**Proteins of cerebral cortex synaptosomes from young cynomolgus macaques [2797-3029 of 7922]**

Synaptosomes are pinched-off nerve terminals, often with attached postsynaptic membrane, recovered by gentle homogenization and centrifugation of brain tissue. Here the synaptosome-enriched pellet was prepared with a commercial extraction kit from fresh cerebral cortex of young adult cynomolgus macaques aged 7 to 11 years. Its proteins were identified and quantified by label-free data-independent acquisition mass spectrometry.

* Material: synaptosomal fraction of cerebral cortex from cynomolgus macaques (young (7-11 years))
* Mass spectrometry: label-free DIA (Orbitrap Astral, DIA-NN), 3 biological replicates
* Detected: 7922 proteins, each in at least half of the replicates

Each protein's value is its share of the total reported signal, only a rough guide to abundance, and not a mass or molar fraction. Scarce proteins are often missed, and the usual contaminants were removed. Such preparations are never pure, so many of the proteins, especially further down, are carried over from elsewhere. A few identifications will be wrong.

* FSD1 (Fibronectin type III and SPRY domain-containing protein 1) [Q4R539]: 33 ppm
* GPD1 (Glycerol-3-phosphate dehydrogenase) [G7PIA0]: 33 ppm
* A0A7N9IAN1 (Nudix hydrolase domain-containing protein): 33 ppm
* FAM120A (Family with sequence similarity 120A) [A0A2K5VDT5]: 33 ppm
* VTI1A (Vesicle transport through interaction with t-SNAREs 1A) [A0A2K5V402]: 33 ppm
* RNASET2 (Ribonuclease T2) [A0A2K5WY66]: 33 ppm
* VWA5A (von Willebrand factor A domain containing 5A) [A0A2K5WGB0]: 33 ppm
* SNX9 (Sorting nexin) [A0A7N9D8J4]: 33 ppm
* HSDL1 (Inactive hydroxysteroid dehydrogenase-like protein 1) [G7PZV5]: 33 ppm
* ECHDC2 (Enoyl-CoA hydratase domain containing 2) [A0A7N9D2Z8]: 33 ppm
* TXLNA (Taxilin alpha) [G8F3T7]: 33 ppm
* SPCS3 (Signal peptidase complex subunit 3) [A0A2K5U7I3]: 33 ppm
* ANKRD44 (Ankyrin repeat domain 44) [A0A7N9D3X4]: 32 ppm
* BCS1L (Mitochondrial chaperone BCS1) [G7P2D1]: 32 ppm
* GRIP1 (Glutamate receptor interacting protein 1) [A0A2K5WHW6]: 32 ppm
* GAK (Cyclin G associated kinase) [A0A2K5VFL1]: 32 ppm
* AMIGO1 (Adhesion molecule with Ig like domain 1) [G7NV59]: 32 ppm
* DMD (Dystrophin) [A0A2K5VT02]: 32 ppm
* CD82 (Tetraspanin) [G7PQC8]: 32 ppm
* RNPEP (Arginyl aminopeptidase) [A0A2K5TWX6]: 32 ppm
* MAPK9 (Stress-activated protein kinase JNK) [A0A7N9DHB7]: 32 ppm
* MRPS21 (Mitochondrial ribosomal protein S21) [G7NTS9]: 32 ppm
* KCNA2 (Potassium voltage-gated channel subfamily A member 2) [A0A2K5X884]: 32 ppm
* FNBP1 (Formin binding protein 1) [A0A7N9CDT5]: 32 ppm
* SLC7A5 (Solute carrier family 7 member 5) [A0A7N9CLY5]: 32 ppm
* SNAP23 (Synaptosomal-associated protein) [A0A7N9CMS6]: 32 ppm
* PRMT5 (Protein arginine N-methyltransferase 5) [Q4R5M3]: 32 ppm
* EARS2 (Nondiscriminating glutamyl-tRNA synthetase EARS2, mitochondrial) [Q4R4F1]: 32 ppm
* RBM12 (RNA binding motif protein 12) [A0A2K5V366]: 32 ppm
* SNX6 (Sorting nexin) [A0A2K5TQT8]: 32 ppm
* NGRN (Neugrin) [A0A2K5U723]: 32 ppm
* FOLH1 (Folate hydrolase 1) [A0A2K5VNZ0]: 32 ppm
* EIF4ENIF1 (Eukaryotic translation initiation factor 4E nuclear import factor 1) [G7PF88]: 32 ppm
* FGD1 (FYVE, RhoGEF and PH domain containing 1) [A0A2K5UBT3]: 32 ppm
* HDDC2 (5'-deoxynucleotidase HDDC2) [A0A2K5UAF6]: 32 ppm
* MGST2 (Microsomal glutathione S-transferase 2) [G7P6B1]: 32 ppm
* CLSTN3 (Calsyntenin-3) [A0A2K5W1F9]: 32 ppm
* IL16 (Pro-interleukin-16) [O62676]: 32 ppm
* TBC1D23 (TBC1 domain family member 23) [A0A2K5UU06]: 32 ppm
* HDGFL2 (Hepatoma-derived growth factor-related protein 2) [A0A2K5X6T6]: 32 ppm
* KIAA1549 (KIAA1549) [A0A7N9DEA4]: 32 ppm
* PJA2 (RING-type E3 ubiquitin transferase) [A0A7N9CW35]: 32 ppm
* ME1 (Malic enzyme) [A0A7N9DFC8]: 32 ppm
* VPS11 (Vacuolar protein sorting-associated protein 11 homolog) [A0A2K5X6Q1]: 32 ppm
* CSPG5 (Chondroitin sulfate proteoglycan 5) [Q2PFS8]: 32 ppm
* FERMT2 (FERM domain containing kindlin 2) [A0A2K5WNM0]: 32 ppm
* UFC1 (Ubiquitin-fold modifier-conjugating enzyme 1) [A0A2K5V8P9]: 32 ppm
* EIF4G2 (Eukaryotic translation initiation factor 4 gamma 2) [A0A2K5TN81]: 32 ppm
* A0A2K5WHJ8 (Protein kinase domain-containing protein): 32 ppm
* VPS4A (vesicle-fusing ATPase) [A0A2K5TVF2]: 32 ppm
* ACSS3 (Acyl-CoA synthetase short-chain family member 3, mitochondrial) [A0A2K5U1S4]: 32 ppm
* CLCN4 (Chloride channel protein) [G7Q273]: 32 ppm
* BCAT2 (Branched-chain-amino-acid aminotransferase) [A0A2K5TVV5]: 32 ppm
* A0A7N9CU48 (Y-box-binding protein 1): 32 ppm
* GIT2 (GIT ArfGAP 2) [A0A2K5WR15]: 32 ppm
* KCNA3 (Potassium voltage-gated channel subfamily A member 3) [A0A2K5UDR0]: 32 ppm
* ACTL6A (Actin-like protein 6A) [Q4R333]: 32 ppm
* A0A2K5WXY4 (F-actin monooxygenase): 32 ppm
* SYNE2 (Spectrin repeat containing nuclear envelope protein 2) [A0A2K5WUY3]: 31 ppm
* METTL7A (Methyltransferase like 7A) [A0A2K5UWE0]: 31 ppm
* OLFM2 (Olfactomedin 2) [A0A2K5U0Y2]: 31 ppm
* LPCAT4 (Lysophosphatidylcholine acyltransferase 4) [A0A2K5V1Q3]: 31 ppm
* PPP2R5B (Serine/threonine-protein phosphatase 2A 56 kDa regulatory subunit) [A0A2K5VWY4]: 31 ppm
* APOOL (MICOS complex subunit) [A0A7N9C9T3]: 31 ppm
* TAX1BP1 (Tax1 binding protein 1) [A0A7N9CX83]: 31 ppm
* PCYT1A (choline-phosphate cytidylyltransferase) [A0A7N9CXD5]: 31 ppm
* TMED5 (Transmembrane emp24 domain-containing protein 5) [A0A2K5TJL0]: 31 ppm
* SDF4 (45 kDa calcium-binding protein) [Q4R585]: 31 ppm
* STARD3NL (STARD3 N-terminal like) [A0A2K5VI54]: 31 ppm
* FMNL2 (Formin like 2) [A0A2K5U905]: 31 ppm
* BDH2 (Dehydrogenase/reductase SDR family member 6) [G8F3G8]: 31 ppm
* CPS1 (carbamoyl-phosphate synthase (ammonia)) [A0A7N9IBE4]: 31 ppm
* HCFC1 (Host cell factor C1) [A0A2K5VAY7]: 31 ppm
* ACTL6B (Actin like 6B) [A0A7N9CX68]: 31 ppm
* RMC1 (Regulator of MON1-CCZ1) [A0A7N9CW12]: 31 ppm
* MECP2 (Methyl-CpG-binding protein 2) [Q95LG8]: 31 ppm
* AGPAT5 (1-acylglycerol-3-phosphate O-acyltransferase 5) [A0A2K5TMB4]: 31 ppm
* PLGRKT (Plasminogen receptor with a C-terminal lysine) [G7PSE8]: 31 ppm
* GRM7 (Glutamate metabotropic receptor 7) [A0A2K5UL67]: 31 ppm
* DIS3L2 (DIS3-like exonuclease 2) [A0A7N9CVN8]: 31 ppm
* MTIF2 (Translation initiation factor IF-2, mitochondrial) [A0A7N9CHK0]: 31 ppm
* CAPN5 (Calpain 5) [A0A2K5VDF1]: 31 ppm
* KIFAP3 (Kinesin associated protein 3) [A0A2K5USW5]: 31 ppm
* RETREG2 (Reticulophagy regulator family member 2) [A0A2K5TTR6]: 31 ppm
* CLASP1 (Cytoplasmic linker associated protein 1) [A0A2K5VI88]: 31 ppm
* RDH11 (Retinol dehydrogenase 11) [A0A2K5WMI9]: 31 ppm
* I7GP21 (Large ribosomal subunit protein bL27m): 31 ppm
* RELL2 (RELT like 2) [A0A2K5V7N0]: 31 ppm
* PTPRE (Receptor-type tyrosine-protein phosphatase) [A0A2K5WAE5]: 31 ppm
* PAM (Peptidylglycine alpha-amidating monooxygenase) [A0A2K5U564]: 31 ppm
* GFM2 (Ribosome-releasing factor 2, mitochondrial) [A0A2K5WX80]: 31 ppm
* TMEM106B (Transmembrane protein 106B) [A0A2K5W4F7]: 31 ppm
* DNMBP (Dynamin-binding protein) [A0A2K5TXM6]: 31 ppm
* DERL1 (Derlin) [A0A2K5VNJ7]: 31 ppm
* A0A2K5V9S4 (F-BAR domain-containing protein): 31 ppm
* DGKZ (Diacylglycerol kinase) [A0A2K5V5U3]: 31 ppm
* SPOCK2 (SPARC (osteonectin), cwcv and kazal like domains proteoglycan 2) [A0A2K5WM35]: 31 ppm
* ADK (Adenosine kinase) [A0A7N9D865]: 31 ppm
* A0A2K5UU86 (EF-hand domain-containing protein): 31 ppm
* PRAG1 (PEAK1 related, kinase-activating pseudokinase 1) [A0A2K5V9V1]: 31 ppm
* JCAD (Junctional cadherin 5 associated) [A0A2K5TTV7]: 31 ppm
* GDPD1 (Glycerophosphodiester phosphodiesterase domain containing 1) [A0A2K5U3D2]: 31 ppm
* FKBP8 (peptidylprolyl isomerase) [A0A2K5WHY6]: 31 ppm
* C2CD2 (C2 calcium dependent domain containing 2) [A0A7N9DB86]: 31 ppm
* TSC2 (TSC complex subunit 2) [A0A2K5V7M4]: 31 ppm
* HTRA1 (HtrA serine peptidase 1) [A0A2K5VMI7]: 31 ppm
* BID (BH3-interacting domain death agonist) [A0A7N9CCX3]: 31 ppm
* NOVA2 (NOVA alternative splicing regulator 2) [A0A2K5VHB0]: 31 ppm
* PSMB4 (Proteasome subunit beta) [G8F2D0]: 31 ppm
* PRTFDC1 (Hypoxanthine phosphoribosyltransferase) [A0A2K5WY00]: 31 ppm
* KLHL22 (Kelch-like protein 22) [G7PH96]: 30 ppm
* TKFC (Triokinase/FMN cyclase) [A0A2K5V408]: 30 ppm
* TBRG4 (FAST kinase domain-containing protein 4) [A0A7N9D1X3]: 30 ppm
* SEMA4A (Semaphorin 4A) [G7NV79]: 30 ppm
* AAMDC (Adipogenesis associated Mth938 domain containing) [G7PNB2]: 30 ppm
* ANK1 (Ankyrin 1) [A0A7N9CFF2]: 30 ppm
* CDS2 (Phosphatidate cytidylyltransferase) [A0A2K5X708]: 30 ppm
* SMCR8 (SMCR8-C9orf72 complex subunit) [G8F5B4]: 30 ppm
* SH2B1 (SH2B adaptor protein 1) [A0A2K5TVY0]: 30 ppm
* ASPH (Aspartate beta-hydroxylase) [A0A2K5UVU0]: 30 ppm
* A0A2K5VI11 (PrdX deacylase domain-containing protein 1): 30 ppm
* DGKB (Diacylglycerol kinase) [A0A2K5VZ56]: 30 ppm
* DAB1 (Disabled homolog 1) [Q9BGX5]: 30 ppm
* SLC27A4 (Long-chain fatty acid transport protein 4) [Q4R3Y4]: 30 ppm
* ANP32B (Acidic leucine-rich nuclear phosphoprotein 32 family member) [A0A2K5V4N6]: 30 ppm
* CGNL1 (Cingulin like 1) [A0A2K5W2P8]: 30 ppm, detected in 2 of 3
* PLXND1 (Plexin D1) [A0A2K5X8F9]: 30 ppm
* ALDH3A2 (Aldehyde dehydrogenase family 3 member A2) [Q60HH8]: 30 ppm
* A0A7N9CCP3 (EF-hand domain-containing protein): 30 ppm
* TBC1D13 (TBC1 domain family member 13) [G7PRE7]: 30 ppm
* CUL4A (Cullin 4A) [A0A2K5VIT2]: 30 ppm
* RCSD1 (RCSD domain containing 1) [A0A7N9CWE8]: 30 ppm
* NRXN2 (Neurexin 2) [A0A2K5W6Q8]: 30 ppm
* PDE6D (Retinal rod rhodopsin-sensitive cGMP 3',5'-cyclic phosphodiesterase subunit delta) [G7PKA4]: 30 ppm
* PTPRG (protein-tyrosine-phosphatase) [A0A2K5VKI2]: 30 ppm
* PRKCG (Protein kinase C) [A0A2K5W224]: 30 ppm
* SELENOW (Selenoprotein W) [A0A7N9CDN8]: 30 ppm
* GPC1 (Glypican-1) [A0A2K5UZ91]: 30 ppm
* CTBP2 (C-terminal binding protein 2) [A0A2K5WQL1]: 30 ppm
* ENPP4 (bis(5'-adenosyl)-triphosphatase) [G7P4R7]: 30 ppm
* CBS (Cystathionine beta-synthase) [Q58H57]: 30 ppm
* GPR107 (G protein-coupled receptor 107) [A0A7N9DEI3]: 30 ppm
* FIBP (FGF1 intracellular binding protein) [A0A7N9CJ46]: 30 ppm
* GABRG2 (Gamma-aminobutyric acid receptor subunit gamma-2) [A0A2K5TLM2]: 30 ppm
* ITSN2 (Intersectin 2) [A0A2K5VXC4]: 30 ppm
* SHROOM4 (Shroom family member 4) [A0A2K5VYH9]: 30 ppm
* FAM162A (Protein FAM162A) [A0A2K5UX07]: 30 ppm
* CCDC28A (Coiled-coil domain containing 28A) [A0A2K5V3J1]: 30 ppm
* PHKG2 (phosphorylase kinase) [A0A2K5WDF4]: 29 ppm
* EIF2A (Eukaryotic translation initiation factor 2A) [G7NZM4]: 29 ppm
* I7GKK0 (40S ribosomal protein S4): 29 ppm
* FAH (Fumarylacetoacetase) [A0A2K5U3A1]: 29 ppm
* CFAP298 (Cilia and flagella associated protein 298) [A0A2K5W500]: 29 ppm
* LACTB (Lactamase beta) [A0A2K5U7K0]: 29 ppm
* ACTR10 (Actin related protein 10) [A0A2K5UFH8]: 29 ppm
* ACTA1 (Actin, alpha skeletal muscle) [G7PMI2]: 29 ppm
* GLS2 (glutaminase) [A0A2K5VU75]: 29 ppm
* ATG16L1 (Autophagy related 16 like 1) [A0A7N9D3H7]: 29 ppm
* ADAM11 (ADAM metallopeptidase domain 11) [A0A2K5V9H2]: 29 ppm
* RBM4 (RNA-binding protein 4) [Q4R979]: 29 ppm
* WASHC3 (WASH complex subunit 3) [G7PJB6]: 29 ppm
* DNAJC3 (DnaJ homolog subfamily C member 3) [A0A2K5WGK2]: 29 ppm
* AIDA (Axin interactor, dorsalization-associated protein) [Q4R8C7]: 29 ppm
* CDS1 (Phosphatidate cytidylyltransferase) [A0A2K5TXJ7]: 29 ppm
* CRYL1 (L-gulonate 3-dehydrogenase) [A0A2K5WFK9]: 29 ppm
* CLDN11 (Claudin-11) [Q4R3L1]: 29 ppm
* ICAM1 (Intercellular adhesion molecule 1) [A0A2K5UKF7]: 29 ppm
* PEX14 (Peroxisomal membrane protein PEX14) [A0A2K5V2N3]: 29 ppm
* A0A2K5VB67 (Vacuolar fusion protein CCZ1 homolog): 29 ppm
* UBA6 (Ubiquitin like modifier activating enzyme 6) [A0A2K5U739]: 29 ppm
* OSBPL2 (Oxysterol-binding protein) [G7PFQ2]: 29 ppm
* BNIP1 (BCL2 interacting protein 1) [A0A2K5W4J6]: 29 ppm
* BCLAF1 (BCL2 associated transcription factor 1) [A0A7N9IGT3]: 29 ppm
* WDR91 (WD repeat-containing protein 91) [A0A7N9CYE2]: 29 ppm
* PDPR (Pyruvate dehydrogenase phosphatase regulatory subunit) [A0A2K5VLQ5]: 29 ppm
* IGSF3 (Immunoglobulin superfamily member 3) [A0A2K5UA14]: 29 ppm
* MRPL42 (Large ribosomal subunit protein mL42) [G7PJ22]: 29 ppm
* GCLM (GCS light chain) [G7NTP5]: 29 ppm
* ILF3 (Interleukin enhancer binding factor 3) [A0A2K5X6D2]: 29 ppm
* BECN1 (Beclin-1) [A0A2K5V2A7]: 29 ppm
* CD99 (CD99 molecule (Xg blood group)) [A0A7N9I9R5]: 29 ppm
* CAMSAP1 (Calmodulin regulated spectrin associated protein 1) [A0A7N9DAZ8]: 29 ppm
* HIVEP2 (HIVEP zinc finger 2) [A0A2K5U7M6]: 29 ppm
* SRSF5 (Macaca fascicularis brain cDNA clone: QmoA-11234, similar to human splicing factor, arginine/serine-rich 5 (SFRS5), mRNA, RefSeq: NM_006925.2) [G7PAR3]: 29 ppm
* TRIM25 (Tripartite motif containing 25) [A0A2K5WDN3]: 29 ppm
* A0A2K5X5J4 (Adenosine deaminase): 29 ppm
* A0A7N9DFK9 (Small ribosomal subunit protein uS15): 29 ppm
* PIPOX (sarcosine oxidasee (formaldehyde-forming)) [A0A7N9CUM7]: 29 ppm
* PIK3C3 (Phosphatidylinositol 3-kinase catalytic subunit type 3) [A0A2K5WEV7]: 29 ppm
* LMCD1 (LIM and cysteine rich domains 1) [Q4R2Y4]: 29 ppm
* AP1M1 (AP-1 complex subunit mu-1) [A0A2K5VBK5]: 29 ppm
* DCAF7 (DDB1 and CUL4 associated factor 7) [G7PV44]: 29 ppm
* PTPRK (protein-tyrosine-phosphatase) [A0A2K5WV32]: 29 ppm
* ATRN (Attractin) [A0A2K5U1W6]: 29 ppm
* NLN (Neurolysin, mitochondrial) [A0A2K5UXD0]: 29 ppm
* HDAC5 (Histone deacetylase) [A0A2K5VGF8]: 29 ppm
* EIF4B (Eukaryotic translation initiation factor 4B) [A0A2K5W5L3]: 29 ppm
* PRELP (Proline and arginine rich end leucine rich repeat protein) [G7NVF5]: 29 ppm
* SPTB (Spectrin beta chain) [A0A2K5WMT6]: 29 ppm
* BZW1 (Basic leucine zipper and W2 domains 1) [A0A2K5UI69]: 29 ppm
* A0A2K5VMH9 (ubiquitinyl hydrolase 1): 29 ppm
* PIK3R1 (Phosphatidylinositol 3-kinase regulatory subunit alpha) [A0A2K5VTL2]: 29 ppm
* NDUFAF7 (Protein arginine methyltransferase NDUFAF7) [A0A2K5UX74]: 29 ppm
* KATNA1 (Katanin p60 ATPase-containing subunit A1) [Q4R407]: 29 ppm
* CCDC51 (Coiled-coil domain containing 51) [A0A2K5VAT8]: 29 ppm
* TUB (Tubby-like protein) [A0A2K5UYI9]: 29 ppm
* SNX17 (Sorting nexin-17) [A0A2K5X0R5]: 29 ppm
* BRCC3 (Lys-63-specific deubiquitinase) [A0A2K5UU36]: 29 ppm
* VPS37A (VPS37A subunit of ESCRT-I) [A0A2K5W985]: 29 ppm
* TARS2 (threonine--tRNA ligase) [A0A2K5UQD1]: 29 ppm
* ZNF428 (Zinc finger protein 428) [A0A2K5WHR3]: 29 ppm
* RGS10 (Regulator of G protein signaling 10) [A0A2K5VBC5]: 29 ppm
* ELAPOR2 (Endosome-lysosome associated apoptosis and autophagy regulator family member 2) [A0A2K5V0U5]: 29 ppm
* LUZP1 (Leucine zipper protein 1) [A0A2K5U6M8]: 29 ppm
* LRRC4 (Leucine rich repeat containing 4) [A0A2K5WZ29]: 29 ppm
* CELF1 (CUGBP Elav-like family member 1) [G7PQ93]: 29 ppm
* A0A7N9CXZ2 (Uncharacterized protein): 29 ppm
* ESYT2 (Extended synaptotagmin 2) [A0A2K5V7X0]: 29 ppm
* TESPA1 (Thymocyte expressed, positive selection associated 1) [G7PHX7]: 29 ppm
* NMT1 (Glycylpeptide N-tetradecanoyltransferase) [A0A2K5VEF7]: 28 ppm
* FAF1 (Fas associated factor 1) [A0A2K5UXI3]: 28 ppm
* RANGAP1 (Ran GTPase activating protein 1) [A0A2K5W265]: 28 ppm
* TFRC (Transferrin receptor protein 1) [A0A2K5X958]: 28 ppm
* HSD17B12 (Very-long-chain 3-oxoacyl-CoA reductase) [Q4R5G7]: 28 ppm
* DDX19B (RNA helicase) [A0A2K5WMH5]: 28 ppm
* Nramp2 (Natural resistance-associated macrophage protein 2) [Q9MZV2]: 28 ppm
* C1orf21 (Chromosome 1 open reading frame 21) [G7NXG0]: 28 ppm
* HIP1R (Huntingtin interacting protein 1 related) [A0A2K5WTQ3]: 28 ppm
* LIMS2 (LIM and senescent cell antigen-like-containing domain protein) [A0A2K5U9X0]: 28 ppm
* NQO2 (N-ribosyldihydronicotinamide:quinone reductase 2) [A0A7N9CLH1]: 28 ppm
* CACNA1E (Voltage-dependent R-type calcium channel subunit alpha) [A0A2K5TTR4]: 28 ppm
* EFNB3 (Ephrin B3) [A0A7N9CSQ9]: 28 ppm
* MRPL2 (Mitochondrial ribosomal protein L2) [G7P3Z3]: 28 ppm